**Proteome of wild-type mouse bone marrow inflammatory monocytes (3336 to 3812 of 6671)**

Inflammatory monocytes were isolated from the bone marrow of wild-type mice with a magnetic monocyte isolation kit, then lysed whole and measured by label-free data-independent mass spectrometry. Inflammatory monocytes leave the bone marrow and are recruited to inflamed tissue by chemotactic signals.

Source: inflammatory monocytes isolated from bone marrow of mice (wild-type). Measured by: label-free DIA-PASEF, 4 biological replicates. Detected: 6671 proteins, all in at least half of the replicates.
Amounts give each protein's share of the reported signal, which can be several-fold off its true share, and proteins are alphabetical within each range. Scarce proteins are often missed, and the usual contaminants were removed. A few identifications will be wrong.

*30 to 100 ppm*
4930522L14Rik, RIKEN cDNA 4930522L14 gene
Aak1, AP2-associated protein kinase 1
Aars2, Alanine--tRNA ligase, mitochondrial
Abca3, Phospholipid-transporting ATPase ABCA3
Abcb1b, ATP-dependent translocase ABCB1
Abhd10, Palmitoyl-protein thioesterase ABHD10, mitochondrial
Acad8, Isobutyryl-CoA dehydrogenase, mitochondrial
Acadsb, Short/branched chain specific acyl-CoA dehydrogenase, mitochondrial
Acss1, Acetyl-coenzyme A synthetase 2-like, mitochondrial
Actn3, Alpha-actinin-3
Actr6, Actin-related protein 6
Adap1, ArfGAP with dual PH domains 1
Adcy7, Adenylate cyclase type 7
Adi1, Acireductone dioxygenase
Aebp2, Zinc finger protein AEBP2
Ahsg, Alpha-2-HS-glycoprotein
Akt2, RAC-beta serine/threonine-protein kinase
Aldh1l1, Cytosolic 10-formyltetrahydrofolate dehydrogenase
Aldh7a1, Alpha-aminoadipic semialdehyde dehydrogenase
Ap5s1, AP-5 complex subunit sigma-1
Apba1, Amyloid-beta A4 precursor protein-binding family A member 1
Apool, MICOS complex subunit Mic27
Arfip2, Arfaptin-2
Arhgef11, Rho guanine nucleotide exchange factor (GEF) 11
Arid2, AT-rich interactive domain-containing protein 2
Arl8a, ADP-ribosylation factor-like protein 8A
Armc8, Armadillo repeat-containing protein 8
Atf7ip, Activating transcription factor 7-interacting protein 1
Atg9a, Autophagy-related protein 9A
Atp5f1e, ATP synthase F(1) complex subunit epsilon, mitochondrial
Aurka, Aurora kinase A
Babam1, BRISC and BRCA1-A complex member 1
Bach1, Transcription regulator protein BACH1
Bcor, BCL-6 corepressor
Bend3, BEN domain-containing protein 3
Bin1, Myc box-dependent-interacting protein 1
Bin3, Bridging integrator 3
Bltp3b, Bridge-like lipid transfer protein family member 3B
Bnip1, Vesicle transport protein SEC20
Bod1, Biorientation of chromosomes in cell division protein 1
Bod1l, Biorientation of chromosomes in cell division protein 1-like 1
Borcs8, BLOC-1-related complex subunit 8
Bpnt1, 3'(2'),5'-bisphosphate nucleotidase 1
Brd1, Bromodomain-containing protein 1
C2cd5, C2 domain-containing protein 5
Cabin1, Calcineurin binding protein 1
Casp2, Caspase-2
Casp7, Caspase-7
Ccdc125, Coiled-coil domain-containing protein 125
Ccdc6, Coiled-coil domain-containing protein 6
Ccr2, C-C chemokine receptor type 2
Ccs, Copper chaperone for superoxide dismutase
Cd177, CD177 antigen
Cd84, CD84 antigen
Cdk5, Cyclin-dependent kinase 5
Cebpz, CCAAT/enhancer-binding protein zeta
Cenpo, Centromere protein O
Cep131, Centrosomal protein of 131 kDa
Chd7, Chromodomain-helicase-DNA-binding protein 7
Chm, Rab proteins geranylgeranyltransferase component A 1
Chst12, Carbohydrate sulfotransferase 12
Cib1, Calcium and integrin-binding protein 1
Cks2, Cyclin-dependent kinases regulatory subunit 2
Cln5, Bis(monoacylglycero)phosphate synthase CLN5
Cnot10, CCR4-NOT transcription complex subunit 10
Cntrl, Centriolin
Cntrob, Centrobin
Coasy, Bifunctional coenzyme A synthase
Cog1, Conserved oligomeric Golgi complex subunit 1
Cog5, Conserved oligomeric Golgi complex subunit 5
Commd2, COMM domain-containing protein 2
Commd9, COMM domain-containing protein 9
Cops3, COP9 signalosome complex subunit 3
Coq5, 2-methoxy-6-polyprenyl-1,4-benzoquinol methylase, mitochondrial
Csad, Cysteine sulfinic acid decarboxylase
Csnk1g3, Casein kinase I isoform gamma-3
Csrp2, Cysteine and glycine-rich protein 2
Cstf2, Cleavage stimulation factor subunit 2
Ctdsp1, Carboxy-terminal domain RNA polymerase II polypeptide A small phosphatase 1
Cux1, Homeobox protein cut-like
Cytip, Cytohesin-interacting protein
Dap, Death-associated protein 1
Dars2, Aspartate--tRNA ligase, mitochondrial
Dbt, Lipoamide acyltransferase component of branched-chain alpha-keto acid dehydrogenase complex, mitochondrial
Dcp1a, mRNA-decapping enzyme 1A
Dcp1b, mRNA-decapping enzyme 1B
Dcp2, m7GpppN-mRNA hydrolase
Ddb1, DNA damage-binding protein 1
Ddrgk1, DDRGK domain-containing protein 1
Ddx52, Probable ATP-dependent RNA helicase DDX52
Dgcr8, Microprocessor complex subunit DGCR8
Dhx37, DEAH (Asp-Glu-Ala-His) box polypeptide 37
Dhx38, RNA helicase
Dhx8, ATP-dependent RNA helicase DHX8
Dnttip1, Deoxynucleotidyltransferase terminal-interacting protein 1
Dock5, Dedicator of cytokinesis protein 5
Dpagt1, UDP-N-acetylglucosamine--dolichyl-phosphate N-acetylglucosaminephosphotransferase
Dpm1, Dolichol-phosphate mannosyltransferase subunit 1
Dpp4, Dipeptidyl peptidase 4
Dpy30, Protein dpy-30 homolog
Dtd1, D-aminoacyl-tRNA deacylase 1
Dusp23, Dual specificity protein phosphatase 23
Dync1i2, Cytoplasmic dynein 1 intermediate chain 2
Edc4, Enhancer of mRNA-decapping protein 4
Eif2b1, Translation initiation factor eIF2B subunit alpha
Eif4e2, Eukaryotic translation initiation factor 4E type 2
Eif4e3, Eukaryotic translation initiation factor 4E type 3
Eif4enif1, Eukaryotic translation initiation factor 4E transporter
Elp1, Elongator complex protein 1
Elp2, Elongator complex protein 2
Entpd5, Ectonucleoside triphosphate diphosphohydrolase 5
Epb41l2, Epb4.1l2 protein
Ern1, Serine/threonine-protein kinase/endoribonuclease IRE1
Esf1, ESF1 homolog
Esyt2, Extended synaptotagmin-2
Exoc8, Exocyst complex component 8
Exosc6, Exosome complex component MTR3
Exosc7, Exosome complex exonuclease RRP42
Extl2, Exostosin-like 2
Eya3, Eyes absent homolog
Fam136a, Protein FAM136A
Fam20b, Glycosaminoglycan xylosylkinase
Fanci, Fanconi anemia group I protein homolog
Fbxl8, F-box/LRR-repeat protein 8
Fbxo22, F-box only protein 22
Fbxo28, F-box only protein 28
Fbxo3, F-box only protein 3
Fbxo6, F-box only protein 6
Fbxw11, F-box/WD repeat-containing protein 11
Fcho1, F-BAR domain only protein 1
Fech, Ferrochelatase, mitochondrial
Fgd3, FYVE, RhoGEF and PH domain-containing protein 3
Fgr, Tyrosine-protein kinase Fgr
Fhl3, Four and a half LIM domains protein 3
Fli1, Friend leukemia integration 1 transcription factor
Ftsj3, pre-rRNA 2'-O-ribose RNA methyltransferase FTSJ3
Fxr2, FMR1 autosomal homolog 2
Gabpb1, GA-binding protein subunit beta-1
Galnt7, N-acetylgalactosaminyltransferase 7
Gigyf1, GRB10-interacting GYF protein 1
Gins4, DNA replication complex GINS protein SLD5
Glipr2, Golgi-associated plant pathogenesis-related protein 1
Gm2a, Ganglioside GM2 activator
Gnas, Guanine nucleotide-binding protein G(s) subunit alpha isoforms short
Gnpda1, Glucosamine-6-phosphate deaminase 1
Gpalpp1, GPALPP motifs-containing protein 1
Gpatch8, G patch domain-containing protein 8
Gpd1l, Glycerol-3-phosphate dehydrogenase 1-like protein
Gstt2, Glutathione S-transferase theta-2
Gtf2f1, General transcription factor IIF subunit 1
Gtf3c5, General transcription factor 3C polypeptide 5
Gxylt1, Glucoside xylosyltransferase 1
Haao, 3-hydroxyanthranilate 3,4-dioxygenase
Hars2, Histidine--tRNA ligase, mitochondrial
Haus1, HAUS augmin-like complex subunit 1
Hcfc2, Host cell factor 2
Hebp1, Heme-binding protein 1
Heca, Hdc homolog, cell cycle regulator
Helz2, 3'-5' exoribonuclease HELZ2
Hip1r, Huntingtin-interacting protein 1-related protein
Hltf, Helicase-like transcription factor
Hmg20a, High mobility group protein 20A
Hmmr, Hyaluronan mediated motility receptor
Hps5, BLOC-2 complex member HPS5
Hsd11b1, 11-beta-hydroxysteroid dehydrogenase 1
Htra2, Serine protease HTRA2, mitochondrial
Ibtk, Inhibitor of Bruton tyrosine kinase
Ifi207, Interferon activated gene 207
Ifi211, Interferon-activable protein 211
Impdh1, Inosine-5'-monophosphate dehydrogenase 1
Inpp5k, Inositol polyphosphate 5-phosphatase K
Ints1, Integrator complex subunit 1
Ints4, Integrator complex subunit 4
Isg20l2, Interferon-stimulated 20 kDa exonuclease-like 2
Isoc1, Isochorismatase domain-containing protein 1
Isy1, Pre-mRNA-splicing factor ISY1 homolog
Itga5, Integrin alpha-5
Itga6, Integrin alpha-6
Iws1, Protein IWS1 homolog
Jarid2, Protein Jumonji
Kctd1, BTB/POZ domain-containing protein KCTD1
Kdm6a, Lysine-specific demethylase 6A
Keap1, Kelch-like ECH-associated protein 1
Khk, Ketohexokinase
Kiaa0513, Uncharacterized protein KIAA0513
Kif20a, Kinesin-like protein KIF20A
Klf4, Krueppel-like factor 4
Klhl9, Kelch-like protein 9
Knop1, Lysine-rich nucleolar protein 1
Knstrn, Small kinetochore-associated protein
Krit1, Krev interaction trapped protein 1
Lancl2, LanC-like protein 2
Lgals8, Galectin-8
Lima1, LIM domain and actin-binding protein 1
Lonp2, Lon protease homolog 2, peroxisomal
Lrch3, DISP complex protein LRCH3
Lsm2, U6 snRNA-associated Sm-like protein LSm2
Lyrm4, LYR motif-containing protein 4
Mad2l1bp, MAD2L1-binding protein
Mafg, Transcription factor MafG
Man1a1, Mannosyl-oligosaccharide 1,2-alpha-mannosidase IA
Map3k5, Mitogen-activated protein kinase kinase kinase 5
Mapk8, Stress-activated protein kinase JNK
Mapk9, Mitogen-activated protein kinase 9
Marcks, Myristoylated alanine-rich C-kinase substrate
Mat2b, Methionine adenosyltransferase 2 subunit beta
Mbd2, Methyl-CpG-binding domain protein 2
Mbtd1, MBT domain-containing protein 1
Mcl1, Induced myeloid leukemia cell differentiation protein Mcl-1 homolog
Mcm3ap, Germinal-center associated nuclear protein
Mcrip1, Mapk-regulated corepressor-interacting protein 1
Med14, Mediator of RNA polymerase II transcription subunit 14
Med18, Mediator of RNA polymerase II transcription subunit 18
Med23, Mediator of RNA polymerase II transcription subunit 23
Med8, Mediator of RNA polymerase II transcription subunit 8
Mefv, Pyrin
Mgl2, Macrophage galactose N-acetyl-galactosamine specific lectin 2
Mgme1, Mitochondrial genome maintenance exonuclease 1
Mideas, Mitotic deacetylase associated SANT domain protein
Mier1, Mesoderm induction early response protein 1
Mob2, MOB kinase activator 2
Morf4l1, Mortality factor 4-like protein 1
Mospd3, Motile sperm domain-containing protein 3
Mrpl14, Large ribosomal subunit protein uL14m
Mrpl35, Large ribosomal subunit protein bL35m
Mrpl46, Large ribosomal subunit protein mL46
Mtmr14, Phosphatidylinositol-3,5-bisphosphate 3-phosphatase MTMR14
Mycbp2, E3 ubiquitin-protein ligase MYCBP2
N4bp1, NEDD4-binding protein 1
Naa16, N-alpha-acetyltransferase 16, NatA auxiliary subunit
Nanp, N-acylneuraminate-9-phosphatase
Nars2, Asparaginyl-tRNA synthetase
Ncam1, Neural cell adhesion molecule 1
Ncdn, Neurochondrin
Ncoa2, Nuclear receptor coactivator 2
Ndrg3, Protein NDRG3
Ndufaf4, NADH dehydrogenase [ubiquinone] 1 alpha subcomplex assembly factor 4
Nedd4, E3 ubiquitin-protein ligase NEDD4
Nek9, Serine/threonine-protein kinase Nek9
Nelfe, Negative elongation factor E
Nfam1, NFAT activation molecule 1
Noc3l, Nucleolar complex protein 3 homolog
Nol8, Nucleolar protein 8
Nol9, Polynucleotide 5'-hydroxyl-kinase NOL9
Nom1, Nucleolar MIF4G domain-containing protein 1
Npm3, Nucleoplasmin-3
Nr2c2, Nuclear receptor subfamily 2 group C member 2
Nrp1, Neuropilin-1
Nrros, Transforming growth factor beta activator LRRC33
Nsmce3, Non-structural maintenance of chromosomes element 3 homolog
Nt5c3b, 7-methylguanosine phosphate-specific 5'-nucleotidase
Ntmt1, N-terminal Xaa-Pro-Lys N-methyltransferase 1
Ntpcr, Cancer-related nucleoside-triphosphatase homolog
Nudt14, Uridine diphosphate glucose pyrophosphatase NUDT14
Nudt16l1, Tudor-interacting repair regulator protein
Numb, Protein numb homolog
Nup37, Nucleoporin Nup37
Nup88, Nuclear pore complex protein Nup88
Oga, Protein O-GlcNAcase
Ogfr, Opioid growth factor receptor
Oma1, Metalloendopeptidase OMA1, mitochondrial
Ormdl2, ORM1-like protein 2
Osbpl2, Oxysterol-binding protein-related protein 2
Otud4, OTU domain-containing protein 4
Oxa1l, Mitochondrial inner membrane protein OXA1L
P2rx7, P2X purinoceptor 7
Padi4, Protein-arginine deiminase type-4
Pak1ip1, p21-activated protein kinase-interacting protein 1
Pan3, PAN2-PAN3 deadenylation complex subunit Pan3
Pcyt2, Ethanolamine-phosphate cytidylyltransferase
Pdcd7, Programmed cell death protein 7
Pde5a, cGMP-specific 3',5'-cyclic phosphodiesterase
Pfkfb4, 6-phosphofructo-2-kinase/fructose-2,6-bisphosphatase 4
Pgam2, Phosphoglycerate mutase 2
Pgam5, Serine/threonine-protein phosphatase PGAM5, mitochondrial
Pgs1, CDP-diacylglycerol--glycerol-3-phosphate 3-phosphatidyltransferase, mitochondrial
Phax, Phosphorylated adapter RNA export protein
Phf12, PHD finger protein 12
Phkb, Phosphorylase b kinase regulatory subunit beta
Phkg2, Phosphorylase b kinase gamma catalytic chain, liver/testis isoform
Pigb, GPI alpha-1,2-mannosyltransferase 3
Pik3ap1, Phosphoinositide 3-kinase adapter protein 1
Pik3r6, Phosphoinositide 3-kinase regulatory subunit 6
Pip5k1a, Phosphatidylinositol 4-phosphate 5-kinase type-1 alpha
Pip5k1c, Phosphatidylinositol 4-phosphate 5-kinase type-1 gamma
Pira2, Paired-Ig-like receptor A2
Pithd1, PITH domain-containing protein 1
Plcb2, 1-phosphatidylinositol 4,5-bisphosphate phosphodiesterase beta-2
Plcl2, Inactive phospholipase C-like protein 2
Plod1, Procollagen-lysine,2-oxoglutarate 5-dioxygenase 1
Poc5, Centrosomal protein POC5
Poglut1, Protein O-glucosyltransferase 1
Poglut2, Protein O-glucosyltransferase 2
Poglut3, Protein O-glucosyltransferase 3
Polr1b, DNA-directed RNA polymerase I subunit RPA2
Polr3a, DNA-directed RNA polymerase subunit
Pomt1, Protein O-mannosyl-transferase 1
Pon3, Serum paraoxonase/lactonase 3
Ppp3r1, Calcineurin subunit B type 1
Prkab1, 5'-AMP-activated protein kinase subunit beta-1
Prkch, Protein kinase C eta type
Prkra, Interferon-inducible double-stranded RNA-dependent protein kinase activator A
Prmt7, Protein arginine N-methyltransferase 7
Prodh, Proline dehydrogenase 1, mitochondrial
Prps2, Ribose-phosphate pyrophosphokinase 2
Prpsap1, Phosphoribosyl pyrophosphate synthase-associated protein 1
Psmb5, Proteasome subunit beta type-5
Psmd4, Proteasome (prosome, macropain) 26S subunit, non-ATPase, 4
Ptgr3, Prostaglandin reductase-3
Pum2, Pumilio homolog 2
Pus1, Pseudouridylate synthase 1 homolog
Pus7, Pseudouridylate synthase 7 homolog
Pycard, Apoptosis-associated speck-like protein containing a CARD
Q3TQI7, Splicing factor C9orf78 homolog
Q8K039, Uncharacterized protein KIAA1143 homolog
Q9CRC3, UPF0235 protein C15orf40 homolog
Rab4b, Ras-related protein Rab-4B
Ralgps1, Ras-specific guanine nucleotide-releasing factor RalGPS1
Rbm10, RNA-binding protein 10
Rbm42, RNA-binding protein 42
Rcc1l, RCC1-like G exchanging factor-like protein
Rchy1, RING finger and CHY zinc finger domain-containing protein 1
Rcor1, REST corepressor 1
Recql, ATP-dependent DNA helicase Q1
Reep4, Receptor expression-enhancing protein 4
Relch, RAB11 binding and LisH domain, coiled-coil and HEAT repeat containing
Renbp, N-acylglucosamine 2-epimerase
Rfk, Riboflavin kinase
Rftn1, Raftlin
Ric8a, Chaperone Ric-8A
Rnf2, E3 ubiquitin-protein ligase RING2
Rnf214, RING finger protein 214
Rnf40, E3 ubiquitin-protein ligase BRE1B
Rngtt, mRNA-capping enzyme
Rps6ka2, Ribosomal protein S6 kinase alpha-2
Rraga, Ras-related GTP-binding protein A
Rragc, Ras-related GTP-binding protein C
Rreb1, Ras-responsive element-binding protein 1
Rrp9, U3 small nucleolar RNA-interacting protein 2
Rsf1, Remodeling and spacing factor 1
Runx1, Runt-related transcription factor 1
Rusf1, RUS family member 1
Sap30, Histone deacetylase complex subunit SAP30
Sap30bp, SAP30-binding protein
Sars2, Serine--tRNA ligase, mitochondrial
Scarb1, Scavenger receptor class B member 1
Scly, Selenocysteine lyase
Sco2, Protein SCO2 homolog, mitochondrial
Senp3, Sentrin-specific protease 3
Sephs1, Selenide, water dikinase 1
Sfxn2, Sideroflexin-2
Sgpp1, Sphingosine-1-phosphate phosphatase 1
Sharpin, Sharpin
Slc25a10, Mitochondrial dicarboxylate carrier
Slc25a16, Solute carrier family 25 member 16
Slc25a22, Mitochondrial glutamate carrier 1
Slc28a2, Sodium/nucleoside cotransporter 2
Slc35b2, Adenosine 3'-phospho 5'-phosphosulfate transporter 1
Slc38a10, Solute carrier family 38 member 10
Smg1, Serine/threonine-protein kinase SMG1
Smg9, Nonsense-mediated mRNA decay factor SMG9
Smim20, Small integral membrane protein 20
Smpd2, Sphingomyelin phosphodiesterase 2
Snf8, Vacuolar-sorting protein SNF8
Snip1, Smad nuclear-interacting protein 1
Snrnp25, U11/U12 small nuclear ribonucleoprotein 25 kDa protein
Snrpc, U1 small nuclear ribonucleoprotein C
Sp2, Transcription factor Sp2
Specc1, Sperm antigen with calponin homology and coiled-coil domains 1
Spen, Msx2-interacting protein
Spg7, Mitochondrial inner membrane m-AAA protease component paraplegin
Spty2d1, Protein SPT2 homolog
Srpra, Signal recognition particle receptor subunit alpha
Ssbp1, Single-stranded DNA-binding protein
St8sia4, CMP-N-acetylneuraminate-poly-alpha-2,8-sialyltransferase
Stk17b, Serine/threonine-protein kinase 17B
Strbp, Spermatid perinuclear RNA-binding protein
Sts, Steryl-sulfatase
Stx11, Syntaxin-11
Stx12, Syntaxin-12
Supv3l1, ATP-dependent RNA helicase SUPV3L1, mitochondrial
Syap1, Synapse-associated protein 1
Syne1, Nesprin-1
Syne2, Nesprin-2
Taf6l, TAF6-like RNA polymerase II p300/CBP-associated factor-associated factor 65 kDa subunit 6L
Tango6, Transport and Golgi organization protein 6 homolog
Tbc1d1, TBC1 domain family member 1
Tbc1d13, TBC1 domain family member 13
Tbc1d22b, TBC1 domain family, member 22B
Tbc1d4, TBC1 domain family member 4
Tbrg4, FAST kinase domain-containing protein 4
Tceanc2, Transcription elongation factor A N-terminal and central domain-containing protein 2
Tgs1, Trimethylguanosine synthase
Thap11, THAP domain-containing protein 11
Thoc1, THO complex subunit 1
Thy1, Thy-1 membrane glycoprotein
Timeless, Protein timeless homolog
Tle3, Transducin-like enhancer protein 3
Tmbim6, Bax inhibitor 1
Tmed1, Transmembrane emp24 domain-containing protein 1
Tmem260, Protein O-mannosyl-transferase TMEM260
Tmem9b, Transmembrane protein 9B
Tmf1, TATA element modulatory factor
Tmx4, Thioredoxin-related transmembrane protein 4
Tnfaip2, Tumor necrosis factor alpha-induced protein 2
Toe1, Target of EGR1 protein 1
Tomm20, Mitochondrial import receptor subunit TOM20 homolog
Top3b, DNA topoisomerase 3-beta-1
Topbp1, DNA topoisomerase 2-binding protein 1
Tor1b, Torsin-1B
Tor3a, Torsin-3A
Tor4a, Torsin-4A
Tradd, Tumor necrosis factor receptor type 1-associated DEATH domain protein
Traf6, TNF receptor-associated factor 6
Tram1, Translocating chain-associated membrane protein 1
Trappc2, Trafficking protein particle complex subunit 2
Trem3, Triggering receptor expressed on myeloid cells 3
Trim16, Tripartite motif-containing protein 16
Trim25, E3 ubiquitin/ISG15 ligase TRIM25
Triobp, TRIO and F-actin-binding protein
Trmt5, tRNA (guanine(37)-N(1))-methyltransferase
Trps1, Zinc finger transcription factor Trps1
Tsc22d4, TSC22 domain family protein 4
Tsen34, tRNA-splicing endonuclease subunit Sen34
Ttc27, Tetratricopeptide repeat protein 27
Ttc38, Tetratricopeptide repeat protein 38
Ttf2, Transcription termination factor 2
Tusc1, Tumor suppressor candidate gene 1 protein homolog
Txlng, Gamma-taxilin
Ube2s, Ubiquitin-conjugating enzyme E2 S
Ubl5, Ubiquitin-like protein 5
Ubn1, Ubinuclein-1
Ubr1, E3 ubiquitin-protein ligase UBR1
Uqcc5, Ubiquinol-cytochrome c reductase complex assembly factor 5
Usp3, Ubiquitin carboxyl-terminal hydrolase 3
Utp20, Small subunit processome component 20 homolog
Utp6, U3 small nucleolar RNA-associated protein 6 homolog
Vav2, VAV2
Vbp1, Prefoldin subunit 3
Vma22, Vacuolar ATPase assembly protein VMA22
Vps18, Vacuolar protein sorting-associated protein 18 homolog
Vps28, Vacuolar protein sorting-associated protein 28 homolog
Vps51, Vacuolar protein sorting-associated protein 51 homolog
Vps53, Vacuolar protein sorting-associated protein 53 homolog
Wasf2, Actin-binding protein WASF2
Wbp4, WW domain-binding protein 4
Wdr36, WD repeat domain 36
Wfdc17, Activated macrophage/microglia WAP domain protein
Wiz, Protein Wiz
Wrnip1, ATPase WRNIP1
Xpnpep3, Xaa-Pro aminopeptidase 3
Yju2, Splicing factor YJU2
Ykt6, Synaptobrevin homolog YKT6
Ythdf3, YTH domain-containing family protein 3
Zbtb1, Zinc finger and BTB domain-containing protein 1
Zbtb7a, Zinc finger and BTB domain-containing protein 7A
Zbtb7b, Zinc finger and BTB domain-containing protein 7B
Zc3h18, Zinc finger CCCH domain-containing protein 18
Zc3h7b, Zinc finger CCCH type containing 7B
Zcrb1, Zinc finger CCHC-type and RNA-binding motif-containing protein 1
Zdhhc5, Palmitoyltransferase ZDHHC5
Zfand3, AN1-type zinc finger protein 3
Zfp292, Zinc finger protein 292
Zfp384, Zinc finger protein 384
Zfp825, Zinc finger protein 825
Zfp971, Zinc finger protein 971
Zfpl1, Zinc finger protein-like 1
Zmym3, Zinc finger MYM-type protein 3
Zmym4, Zinc finger MYM-type protein 4
Znf146, Zinc finger protein OZF
Znf148, Zinc finger protein 148
Znf414, Zinc finger protein 414
Znf574, Zinc finger protein 574
Znf740, Zinc finger protein 740
Znfx1, NFX1-type zinc finger-containing protein 1
Znhit2, Zinc finger HIT domain-containing protein 2
Zwilch, Protein zwilch